# Human spot urine in borate preservative tubes versus no preservative (HILIC LC-MS, negative mode)

Aliquots from the same mid-stream spot urine void were placed either into a commercial borate preservative tube, which also contains sodium formate, or into a plain tube, and snap-frozen at once. Polar compounds were measured by HILIC LC-MS in negative mode. Boric acid readily forms complexes with compounds carrying neighbouring hydroxyl groups, such as sugars, polyols and sugar acids.

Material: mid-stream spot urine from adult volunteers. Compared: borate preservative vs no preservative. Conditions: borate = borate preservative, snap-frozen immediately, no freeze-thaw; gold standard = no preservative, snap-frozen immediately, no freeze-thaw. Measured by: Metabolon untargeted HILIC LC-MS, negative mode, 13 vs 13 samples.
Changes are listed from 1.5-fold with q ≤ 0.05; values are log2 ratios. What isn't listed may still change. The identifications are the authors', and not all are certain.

Of 98 compounds tested, 2 were higher and 1 lower in “borate” than in “gold standard”.

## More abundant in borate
name	log2 ratio	q
Mannitol or Sorbitol	+4.3	1e-11
Mannose	+1.2	0.001

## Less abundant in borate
molecule	log2 ratio	q
Galactonic acid	-1.2	0.02

The signal read as mannitol or sorbitol is much higher in borate tubes, and mannose is modestly higher, while galactonic acid is lower. All three are polyhydroxy compounds that bind borate. The differences therefore probably reflect the tube chemistry, not anything about the donor.